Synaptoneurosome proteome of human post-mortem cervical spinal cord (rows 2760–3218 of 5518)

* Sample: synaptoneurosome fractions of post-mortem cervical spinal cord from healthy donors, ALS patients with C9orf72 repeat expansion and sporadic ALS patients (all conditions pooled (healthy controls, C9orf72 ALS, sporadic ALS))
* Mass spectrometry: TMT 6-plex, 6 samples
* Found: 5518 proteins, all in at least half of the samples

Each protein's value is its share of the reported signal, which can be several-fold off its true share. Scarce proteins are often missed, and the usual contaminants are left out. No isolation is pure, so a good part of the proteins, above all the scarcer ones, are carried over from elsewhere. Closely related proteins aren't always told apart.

rank	gene	protein_name	abundance (ppm)
2760	EVI5L	EVI5-like protein	34
2761	TXNDC17	Thioredoxin domain-containing protein 17	34
2762	NRXN1	Neurexin-1	34
2763	VPS45	Vacuolar protein sorting-associated protein 45	34
2764	INPP1	Inositol polyphosphate 1-phosphatase	34
2765	KANK4	KN motif and ankyrin repeat domain-containing protein 4	34
2766	USP31	Ubiquitin carboxyl-terminal hydrolase 31	34
2767	PCNA	Proliferating cell nuclear antigen	34
2768	PRNP	Major prion protein	34
2769	NES	Nestin	34
2770	SUPV3L1	ATP-dependent RNA helicase SUPV3L1, mitochondrial	34
2771	LDHD	Probable D-lactate dehydrogenase, mitochondrial	34
2772	INPP5K	Inositol polyphosphate 5-phosphatase K	34
2773	FAM98A	Protein FAM98A	34
2774	TMEM33	Transmembrane protein 33	34
2775	RABGGTB	Geranylgeranyl transferase type-2 subunit beta	34
2776	LGALS8	Galectin-8	33
2777	ACBD6	Acyl-CoA-binding domain-containing protein 6	33
2778	NRAS	GTPase NRas	33
2779	CLYBL	Citramalyl-CoA lyase, mitochondrial	33
2780	ITGA3	Integrin alpha-3	33
2781	GAREM1	GRB2-associated and regulator of MAPK protein 1	33
2782	SUMO3/SUMO4/SUMO2	Small ubiquitin-related modifier 3	33
2783	HEXA	Beta-hexosaminidase subunit alpha	33
2784	VPS36	Vacuolar protein-sorting-associated protein 36	33
2785	CHN1	N-chimaerin	33
2786	CACHD1	VWFA and cache domain-containing protein 1	33
2787	GET4	Golgi to ER traffic protein 4 homolog	33
2788	CTBP1	C-terminal-binding protein 1	33
2789	GRID1	Glutamate receptor ionotropic, delta-1	33
2790	HYI	Putative hydroxypyruvate isomerase	33
2791	COMMD5	COMM domain-containing protein 5	33
2792	MB	Myoglobin	33
2793	MOB1A/MOB1B	MOB kinase activator 1A	33
2794	PIPSL	Putative PIP5K1A and PSMD4-like protein	33
2795	OXA1L	Mitochondrial inner membrane protein OXA1L	33
2796	LRRC20	Leucine-rich repeat-containing protein 20	33
2797	SET/SETSIP	Protein SET	33
2798	PRKAR1B	cAMP-dependent protein kinase type I-beta regulatory subunit	33
2799	UBE2F	NEDD8-conjugating enzyme UBE2F	33
2800	DCAF7	DDB1- and CUL4-associated factor 7	33
2801	TNIK	TRAF2 and NCK-interacting protein kinase	33
2802	EIF6	Eukaryotic translation initiation factor 6	33
2803	B2M	Beta-2-microglobulin	33
2804	SEMA7A	Semaphorin-7A	33
2805	KIAA1217	Sickle tail protein homolog	33
2806	PTPRS	Receptor-type tyrosine-protein phosphatase S	33
2807	PSMB8	Proteasome subunit beta type-8	33
2808	STARD7	StAR-related lipid transfer protein 7, mitochondrial	33
2809	APIP	Methylthioribulose-1-phosphate dehydratase	33
2810	TTLL12	Tubulin--tyrosine ligase-like protein 12	33
2811	GFM2	Ribosome-releasing factor 2, mitochondrial	33
2812	REXO2	Oligoribonuclease, mitochondrial	33
2813	SEC13	Protein SEC13 homolog	32
2814	EIF2B4	Translation initiation factor eIF2B subunit delta	32
2815	GUCY1A1	Guanylate cyclase soluble subunit alpha-1	32
2816	DGKD	Diacylglycerol kinase delta	32
2817	PITPNM1	Membrane-associated phosphatidylinositol transfer protein 1	32
2818	UBFD1	Ubiquitin domain-containing protein UBFD1	32
2819	NDUFAF1	Complex I intermediate-associated protein 30, mitochondrial	32
2820	LPAR1	Lysophosphatidic acid receptor 1	32
2821	APLP2	Amyloid beta precursor like protein 2	32
2822	EIF3K	Eukaryotic translation initiation factor 3 subunit K	32
2823	ATG4B	Cysteine protease ATG4B	32
2824	EHHADH	Peroxisomal bifunctional enzyme	32
2825	FADS2	Acyl-CoA 6-desaturase	32
2826	PARS2	Probable proline--tRNA ligase, mitochondrial	32
2827	VPS51	Vacuolar protein sorting-associated protein 51 homolog	32
2828	CCS	Copper chaperone for superoxide dismutase	32
2829	BCAS3	BCAS3 microtubule associated cell migration factor	32
2830	ATG7	Ubiquitin-like modifier-activating enzyme ATG7	32
2831	MTIF2	Translation initiation factor IF-2, mitochondrial	32
2832	GOPC	Golgi-associated PDZ and coiled-coil motif-containing protein	32
2833	SERPINI1	Neuroserpin	32
2834	SYTL4	Synaptotagmin-like protein 4	32
2835	PDCD6	Programmed cell death protein 6	32
2836	UBE2Q1	Ubiquitin-conjugating enzyme E2 Q1	32
2837	CAPN7	Calpain-7	32
2838	SCFD2	Sec1 family domain-containing protein 2	32
2839	MAP2K6	Dual specificity mitogen-activated protein kinase kinase 6	32
2840	KHDRBS1	KH domain-containing, RNA-binding, signal transduction-associated protein 1	32
2841	MATR3	Matrin-3	32
2842	EXOG	Nuclease EXOG, mitochondrial	32
2843	DHX29	ATP-dependent RNA helicase DHX29	32
2844	PRUNE1	Exopolyphosphatase PRUNE1	32
2845	PABPC4	Polyadenylate-binding protein 4	31
2846	ACP1	Low molecular weight phosphotyrosine protein phosphatase	31
2847	UBE2H	Ubiquitin-conjugating enzyme E2 H	31
2848	TUBB6	Tubulin beta-6 chain	31
2849	PEX11B	Peroxisomal membrane protein 11B	31
2850	CDC42BPA	Serine/threonine-protein kinase MRCK alpha	31
2851	DNPEP	Aspartyl aminopeptidase	31
2852	NUBPL	Iron-sulfur cluster transfer protein NUBPL	31
2853	PSMB7	Proteasome subunit beta type-7	31
2854	MT-ND5	NADH-ubiquinone oxidoreductase chain 5	31
2855	PGRMC1	Membrane-associated progesterone receptor component 1	31
2856	RAE1	mRNA export factor RAE1	31
2857	LSM2	U6 snRNA-associated Sm-like protein LSm2	31
2858	UFD1	Ubiquitin recognition factor in ER-associated degradation protein 1	31
2859	PEX14	Peroxisomal membrane protein PEX14	31
2860	MTIF3	Translation initiation factor IF-3, mitochondrial	31
2861	ISCA2	Iron-sulfur cluster assembly 2 homolog, mitochondrial	31
2862	ACAP2	Arf-GAP with coiled-coil, ANK repeat and PH domain-containing protein 2	31
2863	NDUFV3	NADH dehydrogenase [ubiquinone] flavoprotein 3, mitochondrial	31
2864	PUF60	Poly(U)-binding-splicing factor PUF60	31
2865	RETSAT	All-trans-retinol 13,14-reductase	31
2866	RFK	Riboflavin kinase	31
2867	DPP8	Dipeptidyl peptidase 8	31
2868	TMEM109	Voltage-gated monoatomic cation channel TMEM109	31
2869	OCRL	Inositol polyphosphate 5-phosphatase OCRL	31
2870	ACSF3	Malonate--CoA ligase ACSF3, mitochondrial	31
2871	COQ3	Ubiquinone biosynthesis O-methyltransferase, mitochondrial	31
2872	KALRN	Kalirin	31
2873	DENND5A	DENN domain-containing protein 5A	31
2874	BAIAP3	BAI1-associated protein 3	31
2875	S100A12	Protein S100-A12	31
2876	RMC1	Regulator of MON1-CCZ1 complex	31
2877	DCTN6	Dynactin subunit 6	31
2878	EWSR1	RNA-binding protein EWS	31
2879	ORM2	Alpha-1-acid glycoprotein 2	31
2880	CA8	Carbonic anhydrase-related protein	31
2881	CRYBG3	Very large A-kinase anchor protein	31
2882	NSDHL	Sterol-4-alpha-carboxylate 3-dehydrogenase, decarboxylating	31
2883	TRADD	Tumor necrosis factor receptor type 1-associated DEATH domain protein	31
2884	ACOX3	Peroxisomal acyl-coenzyme A oxidase 3	31
2885	RAB3D	Ras-related protein Rab-3D	30
2886	AARS2	Alanine--tRNA ligase, mitochondrial	30
2887	SGIP1	SH3-containing GRB2-like protein 3-interacting protein 1	30
2888	WDFY2	WD repeat and FYVE domain-containing protein 2	30
2889	GNB5	Guanine nucleotide-binding protein subunit beta-5	30
2890	FKBP1A	Peptidyl-prolyl cis-trans isomerase FKBP1A	30
2891	LTN1	E3 ubiquitin-protein ligase listerin	30
2892	TIMM13	Mitochondrial import inner membrane translocase subunit Tim13	30
2893	STX12	Syntaxin-12	30
2894	HECTD1	E3 ubiquitin-protein ligase HECTD1	30
2895	RGMA	Repulsive guidance molecule A	30
2896	SPECC1L	Cytospin-A	30
2897	NLGN4X/NLGN4Y	Neuroligin-4, X-linked	30
2898	TPRG1L	Tumor protein p63-regulated gene 1-like protein	30
2899	RBBP9	Serine hydrolase RBBP9	30
2900	DOCK3	Dedicator of cytokinesis protein 3	30
2901	DFFA	DNA fragmentation factor subunit alpha	30
2902	GFPT1	Glutamine--fructose-6-phosphate aminotransferase [isomerizing] 1	30
2903	PIK3CB	Phosphatidylinositol 4,5-bisphosphate 3-kinase catalytic subunit beta isoform	30
2904	TMX4	Thioredoxin-related transmembrane protein 4	30
2905	UBE2K	Ubiquitin-conjugating enzyme E2 K	30
2906	GOLM1	Golgi membrane protein 1	30
2907	HOGA1	4-hydroxy-2-oxoglutarate aldolase, mitochondrial	30
2908	SLC25A40	Mitochondrial glutathione transporter SLC25A40	30
2909	HDGFL3	Hepatoma-derived growth factor-related protein 3	30
2910	SYT3	Synaptotagmin-3	30
2911	ABCA1	Phospholipid-transporting ATPase ABCA1	30
2912	PYCR3	Pyrroline-5-carboxylate reductase 3	30
2913	SUB1	Activated RNA polymerase II transcriptional coactivator p15	30
2914	EIF2B2	Translation initiation factor eIF2B subunit beta	30
2915	PIK3C3	Phosphatidylinositol 3-kinase catalytic subunit type 3	30
2916	MTURN	Maturin	30
2917	PTCD3	Small ribosomal subunit protein mS39	30
2918	ABI2	Abl interactor 2	30
2919	SEC23IP	SEC23-interacting protein	30
2920	FEZ1	Fasciculation and elongation protein zeta-1	30
2921	TOR1AIP1	Torsin-1A-interacting protein 1	30
2922	IGHG3	Immunoglobulin heavy constant gamma 3	30
2923	LMF2	Lipase maturation factor 2	29
2924	DARS2	Aspartate--tRNA ligase, mitochondrial	29
2925	FMN2	Formin-2	29
2926	USP54	Ubiquitin carboxyl-terminal hydrolase 54	29
2927	TRAPPC1	Trafficking protein particle complex subunit 1	29
2928	VTN	Vitronectin	29
2929	CLCN7	H(+)/Cl(-) exchange transporter 7	29
2930	UFC1	Ubiquitin-fold modifier-conjugating enzyme 1	29
2931	FAU	Ubiquitin-like FUBI-ribosomal protein eS30 fusion protein	29
2932	GCA	Grancalcin	29
2933	TRIM9	E3 ubiquitin-protein ligase TRIM9	29
2934	ACOX2	Peroxisomal acyl-coenzyme A oxidase 2	29
2935	MRPL9	Large ribosomal subunit protein bL9m	29
2936	SIK3	Serine/threonine-protein kinase SIK3	29
2937	SLC32A1	Vesicular inhibitory amino acid transporter	29
2938	PPP2R5E	Serine/threonine-protein phosphatase 2A 56 kDa regulatory subunit epsilon isoform	29
2939	RAB24	Ras-related protein Rab-24	29
2940	CCAR2	Cell cycle and apoptosis regulator protein 2	29
2941	BBS4	BBSome complex member BBS4	29
2942	KLK6	Kallikrein-6	29
2943	FAM210A	Protein FAM210A	29
2944	DHRS7B	Dehydrogenase/reductase SDR family member 7B	29
2945	GOLGA3	Golgin subfamily A member 3	29
2946	CAMSAP2	Calmodulin-regulated spectrin-associated protein 2	29
2947	DNAH2	Dynein axonemal heavy chain 2	29
2948	GLB1	Beta-galactosidase	29
2949	U2AF2	Splicing factor U2AF 65 kDa subunit	29
2950	TMX2	Thioredoxin-related transmembrane protein 2	29
2951	GRK2	Beta-adrenergic receptor kinase 1	29
2952	STBD1	Starch-binding domain-containing protein 1	29
2953	C2CD5	C2 domain-containing protein 5	29
2954	CLEC2L	C-type lectin domain family 2 member L	29
2955	PGK2	Phosphoglycerate kinase 2	29
2956	LDLRAP1	Low density lipoprotein receptor adapter protein 1	29
2957	TARS2	Threonine--tRNA ligase, mitochondrial	29
2958	SLC38A2	Sodium-coupled neutral amino acid symporter 2	29
2959	GRIN1	Glutamate receptor ionotropic, NMDA 1	29
2960	STARD10	START domain-containing protein 10	28
2961	SNRPD1	Small nuclear ribonucleoprotein Sm D1	28
2962	RAP2C	Ras-related protein Rap-2c	28
2963	SNCB	Beta-synuclein	28
2964	PRPF19	Pre-mRNA-processing factor 19	28
2965	USP32	Ubiquitin carboxyl-terminal hydrolase 32	28
2966	SMC1A	Structural maintenance of chromosomes protein 1A	28
2967	DGKG	Diacylglycerol kinase gamma	28
2968	COMMD3	COMM domain-containing protein 3	28
2969	ACYP1	Acylphosphatase-1	28
2970	NTPCR	Cancer-related nucleoside-triphosphatase	28
2971	KIF13B	Kinesin-like protein KIF13B	28
2972	ITCH	E3 ubiquitin-protein ligase Itchy homolog	28
2973	MECP2	Methyl-CpG-binding protein 2	28
2974	MTPN	Myotrophin	28
2975	MAPKAPK2/MAPKAPK3	MAP kinase-activated protein kinase 2	28
2976	NECAP1	Adaptin ear-binding coat-associated protein 1	28
2977	PPM1E	Protein phosphatase 1E	28
2978	RILPL1	RILP-like protein 1	28
2979	SYNPR	Synaptoporin	28
2980	HEATR5B	HEAT repeat-containing protein 5B	28
2981	MTRES1	Mitochondrial transcription rescue factor 1	28
2982	SELENOM	Selenoprotein M	28
2983	GHDC	GH3 domain-containing protein	28
2984	RAB3C	Ras-related protein Rab-3C	28
2985	RAB30	Ras-related protein Rab-30	28
2986	BST2	Bone marrow stromal antigen 2	28
2987	ADPGK	ADP-dependent glucokinase	28
2988	EIF2A	Eukaryotic translation initiation factor 2A	28
2989	SERPINE2	Glia-derived nexin	28
2990	RABGEF1	Rab5 GDP/GTP exchange factor	28
2991	APBB1	Amyloid beta precursor protein binding family B member 1	28
2992	TPBG	Trophoblast glycoprotein	28
2993	NUDT2	Bis(5'-nucleosyl)-tetraphosphatase [asymmetrical]	28
2994	LGALSL	Galectin-related protein	28
2995	RPL36	Large ribosomal subunit protein eL36	28
2996	TMEM63A	Mechanosensitive cation channel TMEM63A	28
2997	CORO2A	Coronin-2A	28
2998	SMOC1	SPARC-related modular calcium-binding protein 1	28
2999	RENBP	N-acylglucosamine 2-epimerase	28
3000	TEX2	Testis-expressed protein 2	28
3001	DEPTOR	DEP domain-containing mTOR-interacting protein	28
3002	GALNT2	Polypeptide N-acetylgalactosaminyltransferase 2	28
3003	MRPL1	Large ribosomal subunit protein uL1m	27
3004	NDE1	Nuclear distribution protein nudE homolog 1	27
3005	DYNLT3	Dynein light chain Tctex-type 3	27
3006	CMPK2	UMP-CMP kinase 2, mitochondrial	27
3007	MYG1	MYG1 exonuclease	27
3008	PAIP1	Polyadenylate-binding protein-interacting protein 1	27
3009	ALG11	GDP-Man:Man(3)GlcNAc(2)-PP-Dol alpha-1,2-mannosyltransferase	27
3010	UNC45A	Protein unc-45 homolog A	27
3011	TMTC3	Protein O-mannosyl-transferase TMTC3	27
3012	FAIM	Fas apoptotic inhibitory molecule 1	27
3013	TBC1D10B	TBC1 domain family member 10B	27
3014	FN1	Fibronectin	27
3015	KPNA3	Importin subunit alpha-4	27
3016	MTHFD1L	Monofunctional C1-tetrahydrofolate synthase, mitochondrial	27
3017	ANKRD44	Serine/threonine-protein phosphatase 6 regulatory ankyrin repeat subunit B	27
3018	EGLN1	Egl nine homolog 1	27
3019	MT-ND4	NADH-ubiquinone oxidoreductase chain 4	27
3020	ATPAF1	ATP synthase mitochondrial F1 complex assembly factor 1	27
3021	CETN2	Centrin-2	27
3022	PALLD	Palladin	27
3023	FAF1	FAS-associated factor 1	27
3024	LPIN1	Phosphatidate phosphatase LPIN1	27
3025	SCN1B	Sodium channel regulatory subunit beta-1	27
3026	PRAF2	PRA1 family protein 2	27
3027	PPP1R9A	Neurabin-1	27
3028	BAG2	BAG family molecular chaperone regulator 2	27
3029	NUDT19	Acyl-coenzyme A diphosphatase NUDT19	27
3030	D2HGDH	D-2-hydroxyglutarate dehydrogenase, mitochondrial	27
3031	CCDC136	Coiled-coil domain-containing protein 136	27
3032	CPQ	Carboxypeptidase Q	27
3033	NT5C3A	Cytosolic 5'-nucleotidase 3A	27
3034	MAP7D2	MAP7 domain-containing protein 2	27
3035	NCALD	Neurocalcin-delta	27
3036	CLPP	ATP-dependent Clp protease proteolytic subunit, mitochondrial	27
3037	STK4	Serine/threonine-protein kinase 4	27
3038	BSN	Protein bassoon	27
3039	ECE1	Endothelin-converting enzyme 1	27
3040	AIMP2	Aminoacyl tRNA synthase complex-interacting multifunctional protein 2	27
3041	MIEN1	Migration and invasion enhancer 1	27
3042	GEMIN5	Gem-associated protein 5	27
3043	GSTM4	Glutathione S-transferase Mu 4	27
3044	NCS1	Neuronal calcium sensor 1	27
3045	GRAMD2B	GRAM domain-containing protein 2B	27
3046	PRTFDC1	Phosphoribosyltransferase domain-containing protein 1	26
3047	DRG1	Developmentally-regulated GTP-binding protein 1	26
3048	STAM2	Signal transducing adapter molecule 2	26
3049	RPA3	Replication protein A 14 kDa subunit	26
3050	SCAMP5	Secretory carrier-associated membrane protein 5	26
3051	MAGT1	Dolichyl-diphosphooligosaccharide--protein glycosyltransferase subunit MAGT1	26
3052	DIS3L2	DIS3-like exonuclease 2	26
3053	SPG21	Maspardin	26
3054	ITIH1	Inter-alpha-trypsin inhibitor heavy chain H1	26
3055	SF3A3	Splicing factor 3A subunit 3	26
3056	LUM	Lumican	26
3057	PTMA	Prothymosin alpha	26
3058	SSH3	Protein phosphatase Slingshot homolog 3	26
3059	SLC12A6	Solute carrier family 12 member 6	26
3060	ALDH16A1	Aldehyde dehydrogenase family 16 member A1	26
3061	MAN2C1	Alpha-mannosidase 2C1	26
3062	RB1CC1	RB1-inducible coiled-coil protein 1	26
3063	BTF3L4	Transcription factor BTF3 homolog 4	26
3064	TMEM178A	Transmembrane protein 178A	26
3065	CHCHD4	Mitochondrial intermembrane space import and assembly protein 40	26
3066	HTRA1	Serine protease HTRA1	26
3067	TRMT112	Multifunctional methyltransferase subunit TRM112-like protein	26
3068	ELP3	Elongator complex protein 3	26
3069	PLXDC2	Plexin domain-containing protein 2	26
3070	SLC4A2	Anion exchange protein 2	26
3071	STAT6	Signal transducer and activator of transcription 6	26
3072	COMMD9	COMM domain-containing protein 9	26
3073	ARSA	Arylsulfatase A	26
3074	RIGI	Antiviral innate immune response receptor RIG-I	26
3075	RND2	Rho-related GTP-binding protein RhoN	26
3076	ARL6IP1	ADP-ribosylation factor-like protein 6-interacting protein 1	26
3077	CCM2	Cerebral cavernous malformations 2 protein	26
3078	DNAJC3	DnaJ homolog subfamily C member 3	26
3079	TRIM32	E3 ubiquitin-protein ligase TRIM32	26
3080	PLIN4	Perilipin-4	26
3081	SNRNP70	U1 small nuclear ribonucleoprotein 70 kDa	26
3082	DHRS3	Short-chain dehydrogenase/reductase 3	26
3083	SAA1	Serum amyloid A-1 protein	26
3084	WASHC3	WASH complex subunit 3	26
3085	APC	Adenomatous polyposis coli protein	26
3086	C4BPB	C4b-binding protein beta chain	26
3087	HPCA	Neuron-specific calcium-binding protein hippocalcin	26
3088	SLC16A7	Monocarboxylate transporter 2	26
3089	DPH6	Diphthine--ammonia ligase	26
3090	BLTP1	Bridge-like lipid transfer protein family member 1	25
3091	C2CD2L	Phospholipid transfer protein C2CD2L	25
3092	PPFIBP2	Liprin-beta-2	25
3093	BICD2	Protein bicaudal D homolog 2	25
3094	RPS6KA3	Ribosomal protein S6 kinase alpha-3	25
3095	POFUT2	GDP-fucose protein O-fucosyltransferase 2	25
3096	NUCKS1	Nuclear ubiquitous casein and cyclin-dependent kinase substrate 1	25
3097	CDC42EP4	Cdc42 effector protein 4	25
3098	SURF1	Surfeit locus protein 1	25
3099	PDE8A	High affinity cAMP-specific and IBMX-insensitive 3',5'-cyclic phosphodiesterase 8A	25
3100	MPRIP	Myosin phosphatase Rho-interacting protein	25
3101	AGFG2	Arf-GAP domain and FG repeat-containing protein 2	25
3102	KLC2	Kinesin light chain 2	25
3103	RELL1	RELT-like protein 1	25
3104	BCKDK	Branched-chain alpha-ketoacid dehydrogenase kinase	25
3105	RFTN1	Raftlin	25
3106	DHCR24	Delta(24)-sterol reductase	25
3107	PTPRG	Receptor-type tyrosine-protein phosphatase gamma	25
3108	GID8	Glucose-induced degradation protein 8 homolog	25
3109	DIRAS1	GTP-binding protein Di-Ras1	25
3110	FAM131B	Protein FAM131B	25
3111	GOLM2	Protein GOLM2	25
3112	STX8	Syntaxin-8	25
3113	SUOX	Sulfite oxidase, mitochondrial	25
3114	MACROD1	ADP-ribose glycohydrolase MACROD1	25
3115	CPNE4	Copine-4	25
3116	CPNE1	Copine-1	25
3117	TACO1	Translational activator of cytochrome c oxidase 1	25
3118	KCTD21	BTB/POZ domain-containing protein KCTD21	25
3119	CYLD	Ubiquitin carboxyl-terminal hydrolase CYLD	25
3120	NFU1	NFU1 iron-sulfur cluster scaffold homolog, mitochondrial	25
3121	MAPK14	Mitogen-activated protein kinase 14	25
3122	DNAH8	Dynein axonemal heavy chain 8	25
3123	TGM2	Protein-glutamine gamma-glutamyltransferase 2	25
3124	TSC22D4	TSC22 domain family protein 4	25
3125	IGLL5/IGLC1	Immunoglobulin lambda-like polypeptide 5	25
3126	PIK3R1	Phosphatidylinositol 3-kinase regulatory subunit alpha	25
3127	COL6A1	Collagen alpha-1(VI) chain	25
3128	SLC7A14	Solute carrier family 7 member 14	25
3129	HSPA13	Heat shock 70 kDa protein 13	25
3130	PLGRKT	Plasminogen receptor (KT)	25
3131	IAH1	Isoamyl acetate-hydrolyzing esterase 1 homolog	25
3132	MRPL46	Large ribosomal subunit protein mL46	25
3133	SPCS1	Signal peptidase complex subunit 1	25
3134	TSPAN8	Tetraspanin-8	25
3135	ADGRG1	Adhesion G-protein coupled receptor G1	25
3136	CACNB4/CACNB2	Voltage-dependent L-type calcium channel subunit beta-4	25
3137	CRYZL1	Quinone oxidoreductase-like protein 1	25
3138	NBEA	Neurobeachin	25
3139	PRKCD	Protein kinase C delta type	25
3140	STON2	Stonin-2	25
3141	RASAL1	RasGAP-activating-like protein 1	25
3142	MICU3	Calcium uptake protein 3, mitochondrial	25
3143	PANK2	Pantothenate kinase 2, mitochondrial	25
3144	WDR19	WD repeat-containing protein 19	25
3145	TAOK3	Serine/threonine-protein kinase TAO3	25
3146	SKAP2	Src kinase-associated phosphoprotein 2	25
3147	ADGRL3	Adhesion G protein-coupled receptor L3	25
3148	CCDC51	Mitochondrial potassium channel	25
3149	PPP1R12A	Protein phosphatase 1 regulatory subunit 12A	24
3150	ALG5	Dolichyl-phosphate beta-glucosyltransferase	24
3151	RASA1	Ras GTPase-activating protein 1	24
3152	TM9SF2	Transmembrane 9 superfamily member 2	24
3153	CNPY2	Protein canopy homolog 2	24
3154	PLBD2	Putative phospholipase B-like 2	24
3155	PRPSAP1	Phosphoribosyl pyrophosphate synthase-associated protein 1	24
3156	SMS	Spermine synthase	24
3157	ABHD5	1-acylglycerol-3-phosphate O-acyltransferase ABHD5	24
3158	SYT5	Synaptotagmin-5	24
3159	SHPK	Sedoheptulokinase	24
3160	CPM	Carboxypeptidase M	24
3161	DDRGK1	DDRGK domain-containing protein 1	24
3162	SSR1	Translocon-associated protein subunit alpha	24
3163	RBM39	RNA-binding protein 39	24
3164	BCAM	Basal cell adhesion molecule	24
3165	STRN3	Striatin-3	24
3166	NTMT1	N-terminal Xaa-Pro-Lys N-methyltransferase 1	24
3167	BTF3	Transcription factor BTF3	24
3168	FXN	Frataxin, mitochondrial	24
3169	UBTD1	Ubiquitin domain-containing protein 1	24
3170	DNPH1	5-hydroxymethyl-dUMP N-hydrolase	24
3171	SPCS2	Signal peptidase complex subunit 2	24
3172	COMMD2	COMM domain-containing protein 2	24
3173	RUFY2	RUN and FYVE domain-containing protein 2	24
3174	PPIL1	Peptidyl-prolyl cis-trans isomerase-like 1	24
3175	THNSL2	Threonine synthase-like 2	24
3176	PDE4DIP	Myomegalin	24
3177	RGS17	Regulator of G-protein signaling 17	24
3178	RPS29	Small ribosomal subunit protein uS14	24
3179	ARL15	ADP-ribosylation factor-like protein 15	24
3180	GATD1	Glutamine amidotransferase-like class 1 domain-containing protein 1	24
3181	SRPK2	SRSF protein kinase 2	24
3182	UQCC1	Ubiquinol-cytochrome c reductase complex assembly factor 1	24
3183	C11orf68	UPF0696 protein C11orf68	24
3184	BRK1	Protein BRICK1	24
3185	LETMD1	LETM1 domain-containing protein 1	24
3186	TTN	Titin	24
3187	GOLGA5	Golgin subfamily A member 5	24
3188	SMAP2	Stromal membrane-associated protein 2	24
3189	CTH	Cystathionine gamma-lyase	24
3190	SLC7A5	Large neutral amino acids transporter small subunit 1	24
3191	PDLIM3	PDZ and LIM domain protein 3	24
3192	API5	Apoptosis inhibitor 5	24
3193	MRPL47	Large ribosomal subunit protein uL29m	24
3194	PCBD2	Pterin-4-alpha-carbinolamine dehydratase 2	24
3195	TANC2	Protein TANC2	24
3196	RNF25	E3 ubiquitin-protein ligase RNF25	24
3197	FGF12/FGF14	Fibroblast growth factor 12	24
3198	GJC2	Gap junction gamma-2 protein	24
3199	MRPL4	Large ribosomal subunit protein uL4m	24
3200	MXRA7	Matrix-remodeling-associated protein 7	23
3201	LYRM4	LYR motif-containing protein 4	23
3202	ANKRD35	Ankyrin repeat domain-containing protein 35	23
3203	AACS	Acetoacetyl-CoA synthetase	23
3204	ABCC1	Multidrug resistance-associated protein 1	23
3205	PTPN6	Tyrosine-protein phosphatase non-receptor type 6	23
3206	MFGE8	Lactadherin	23
3207	MAP6D1	MAP6 domain-containing protein 1	23
3208	BAG5	BAG family molecular chaperone regulator 5	23
3209	HS1BP3	HCLS1-binding protein 3	23
3210	SNX29	Sorting nexin-29	23
3211	SLC9B2	Sodium/hydrogen exchanger 9B2	23
3212	ARHGAP39	Rho GTPase-activating protein 39	23
3213	CA3	Carbonic anhydrase 3	23
3214	PKN1	Serine/threonine-protein kinase N1	23
3215	NISCH	Nischarin	23
3216	ADSS1	Adenylosuccinate synthetase isozyme 1	23
3217	ANKIB1	Ankyrin repeat and IBR domain-containing protein 1	23
3218	PALD1	Paladin	23